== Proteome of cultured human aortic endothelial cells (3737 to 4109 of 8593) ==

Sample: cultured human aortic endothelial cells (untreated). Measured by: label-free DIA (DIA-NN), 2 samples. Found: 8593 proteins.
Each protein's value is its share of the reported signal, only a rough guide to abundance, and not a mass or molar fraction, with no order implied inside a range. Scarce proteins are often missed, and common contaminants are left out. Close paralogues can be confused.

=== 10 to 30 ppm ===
* AARS2
* ABCC4
* ABLIM3
* ABRAXAS2
* ACAD8
* ACBD6
* ACOT1
* ACOT8
* ACSS2
* AFG2A
* AK4
* AMDHD2
* ANAPC7
* ANKRD50
* AP1S2
* APOL2
* APOOL
* ARB2A
* ARHGAP31
* ARHGAP35
* ARHGEF12
* ARID1A
* ARL2BP
* ARMC1
* ARMC6
* ARMC8
* AVEN
* B4GALT7
* BAD
* BCKDHA
* BCL7C
* BCS1L
* BIRC6
* BLOC1S1
* BLOC1S4
* BORCS6
* C4A
* CAMK1
* CAPN15
* CARD16
* CASP1
* CCDC71
* CCDC9
* CD320
* CD40
* CD99L2
* CDC16
* CDC23
* CDK4
* CDK7
* CDKN1A
* CENPV
* CERT1
* CFH
* CHCHD4
* CHD3
* CHPF2
* CMC2
* CNOT10
* CNOT11
* COG5
* COG6
* COL13A1
* COL5A2
* COMMD4
* COMMD6
* COQ9
* COX19
* COX20
* CPSF4
* CREB1
* CRTC1
* CRYZL1
* CSNK1E
* CTR9
* CYFIP2
* DDR2
* DDX52
* DENND4C
* DHX36
* DHX38
* DIP2B
* DKK3
* DNASE1L1
* DPCD
* DUS3L
* ECSCR
* EEFSEC
* ELOVL1
* ENPP4
* EPHB2
* ERCC2
* ERGIC2
* EVI5
* EXOG
* EXOSC5
* F13A1
* FAM114A2
* FBXL18
* FMC1
* FMR1
* FOXO1
* FPGS
* FPGT
* FRG1
* GALK2
* GCC1
* GDF6
* GGA1
* GGNBP2
* GHDC
* GIT2
* GNG10
* GNG5
* GOLGA1
* GOLPH3
* GON7
* GOPC
* GPAA1
* GPKOW
* GPR107
* GSTM2
* GTF3C1
* GTF3C4
* HAX1
* HBS1L
* HSD17B11
* HSPA12B
* HSPB8
* HSPBP1
* IGF2
* IKBKB
* IMP3
* INPPL1
* INTS11
* INTS13
* INTS4
* IQGAP2
* ITFG1
* ITGA10
* ITM2B
* ITPRIP
* ITSN2
* JCAD
* KCTD5
* KDM1A
* KDR
* KIDINS220
* KIF1C
* KIN
* KLHL9/KLHL13
* KRAS
* LIG1
* LIG3
* LOX
* LRCH1
* LRP10
* LTBP2
* LTN1
* MAD1L1
* MAD2L1
* MAGED1
* MAIP1
* MCAT
* MDN1
* MEA1
* MEF2D
* MFSD1
* MINDY3
* MIPEP
* MRGBP
* MRPL20
* MRPL35
* MSH3
* MSRA
* MSTO1
* MT-ND4
* MTMR9
* MVB12A
* MYO1F/MYO1E
* NAA35
* NAGPA
* NAP1L5
* NARF
* NCBP3
* NCK2
* NCOA6
* NDC1
* NDST1
* NDUFAF7
* NEGR1
* NELFA
* NF2
* NFAT5
* NID2
* NIPBL
* NOMO2
* NQO2
* NRF1
* NRM
* NT5C2
* NT5DC1
* NTAN1
* OSBPL3
* OTUD6B
* P4HA3
* PALLD
* PARP12
* PCDH10
* PCK2
* PCM1
* PCNT
* PDE6D
* PDHX
* PEX19
* PGPEP1
* PHAF1
* PI4KA
* PIGK
* PIK3R4
* PIN4
* PIP4P1
* PLA2G4A
* PLCG2
* PLRG1
* PLSCR4
* PLXNB2
* POLR2G
* POLR2M
* POLR3E
* POMP
* PPHLN1
* PPIL4
* PPIP5K2
* PPM1B
* PPP1R10
* PPP1R13B
* PPP2R5C
* PPP6R1
* PREB
* PRKCH
* PRXL2B
* PTBP3
* PTDSS1
* PTP4A1
* PTPRE
* PTRH1
* PUDP
* PUS1
* RAB12
* RAB23
* RAB29
* RABEP1
* RAD17
* RAMAC
* RBM12B
* RBM27
* RBM34
* RILPL1
* RIPK1
* RIPK2
* RIT1
* RNASEH2C
* RNF14
* RNF2
* RPIA
* RPL22L1
* RPP38
* RPRD2
* RPTOR
* RRM2
* RRP8
* RTF2
* SCAF8
* SCD5
* SCO2
* SCYL2
* SDF2
* SDHC
* SEC23B
* SEL1L
* SELENOM
* SELENOO
* SELENOT
* SEMA6B
* SERF2
* SGTB
* SH3KBP1
* SHROOM2
* SIRT2
* SLC12A2
* SLC25A15
* SLC27A3
* SLC35F6
* SLC37A3
* SLC49A4
* SMAD4
* SMARCE1
* SMCHD1
* SMG1
* SMG8
* SNX29
* SPG11
* SPRYD7
* SRRM1
* SSH1
* STAG2
* STAMBP
* STAT2
* STAT5B
* STC1
* STEAP3
* STK11IP
* STK38
* SUPT5H
* TACO1
* TAP1
* TATDN1
* TBC1D10B
* TBC1D24
* TBC1D5
* TBK1
* TCAF1
* TFB1M
* THBD
* THOC3
* THOC5
* TIMP1
* TMEM179B
* TMEM192
* TMF1
* TNFAIP2
* TOE1
* TOX4
* TRAPPC8
* TRIM26
* TRIM3
* TRIM4
* TRIM47
* TRIM5
* TRMT1
* TRMT5
* TSPAN3
* TTC21B
* TTI1
* TUBGCP4
* TUSC2
* TXNRD2
* UBA5
* UBD
* UBTD1
* UBXN6
* UCK2
* UQCR10
* UTP18
* VCAN
* VCPIP1
* VIPAS39
* VMA12
* VPS33B
* VPS39
* WDR26
* WDR37
* WDR4
* WIPF2
* WRNIP1
* XPO4
* YJU2
* YY1
* YY2/YY1
* ZDHHC5
* ZFAND1
* ZNF622